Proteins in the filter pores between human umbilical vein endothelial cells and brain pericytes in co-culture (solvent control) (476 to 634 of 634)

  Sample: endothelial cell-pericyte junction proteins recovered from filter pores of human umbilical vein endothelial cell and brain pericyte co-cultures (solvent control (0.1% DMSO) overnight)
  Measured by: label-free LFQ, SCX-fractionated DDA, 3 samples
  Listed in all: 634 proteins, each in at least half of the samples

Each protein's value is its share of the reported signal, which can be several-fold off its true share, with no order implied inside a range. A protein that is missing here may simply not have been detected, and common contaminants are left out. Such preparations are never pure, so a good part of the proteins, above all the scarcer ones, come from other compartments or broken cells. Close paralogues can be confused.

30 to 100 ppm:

  ACAT1
  ACTR1A/ACTR1B
  ANPEP
  AP1B1
  BAX
  BYSL
  CAND1
  CAPNS1
  CCAR2
  CCDC9
  CCN2
  CCT3
  CCT4
  CDC42EP4
  CEP170
  CLIP2
  CLUH
  COPS3
  COPZ1
  CSE1L
  DIAPH1
  DLGAP4
  DSP
  DYNC1LI1
  EHD1
  EIF3G
  EIF4B
  ELOB
  EPS15
  ERP44
  FAM192A
  FASN
  FKBP4
  GATAD2A
  GMFB/GMFG
  GOLGA3
  H3C15/H3-4/H3-3A/…
  HEBP1
  HMGA1
  HNRNPAB
  HNRNPH1
  HOOK3
  HTATSF1
  IDH1
  IMMT
  IRGQ
  IST1
  ITGA5
  LETM1
  LPP
  LTV1
  MARS1
  MCAM
  METAP2
  MMRN1
  MTPN
  NAP1L1
  NEDD8
  NELFE
  NOLC1
  NRBF2
  NUCKS1
  NUMA1
  P4HA2
  PALM2AKAP2
  PARVA
  PCMT1
  PCYT1A
  PDCD5
  PDHB
  PDLIM2
  PFDN2
  PFDN5
  PGAM1/PGAM2/PGAM4
  PHB1
  PHLDB1
  PHLDB2
  PMM2
  PPIB
  PPP1R12A
  PPP2R1A
  PPP3CA
  PRDX2
  QARS1
  QKI
  RABEP1
  RABGAP1L
  RAI14
  RARS1
  RFTN1
  RNF214
  RPSA2/RPSA
  SERPINH1
  SH3GL1/SH3GL2
  SMAP
  SMARCA5
  SMTN
  SPART
  STOML2
  TGM2
  TGOLN2
  THRAP3
  TJP2
  TP53BP1
  TPR
  TXNDC9
  UACA
  USP15
  USP5
  YBX3
  ZC3HAV1

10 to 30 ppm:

  AAK1
  ADRM1
  ARCN1
  ASPSCR1
  ATXN2L
  BOD1L1
  CHD4
  CLASP2
  COLGALT1
  COMP
  CTTNBP2NL
  EIF2B4
  EIF3C/EIF3CL
  EIF5A
  EMD
  GPHN
  HNRNPDL
  HUWE1
  LRP1
  LRRC47
  LSM8
  LUZP1
  MAP2K3
  MFAP1
  NACA
  NTMT1
  PLOD2
  PLPBP
  PPP1R12C
  PSMA3
  PSMD3
  RAB11A/RAB11B
  RAB2A
  RBM4/RBM14
  SH3PXD2B
  SPAG9
  SYNPO
  TES
  TPP2
  ZC3H18

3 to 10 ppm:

  BAG3
  LRRFIP2
  MEA1
  PXN
  RUVBL2
  TCP1
  TOR1AIP1
  TRAFD1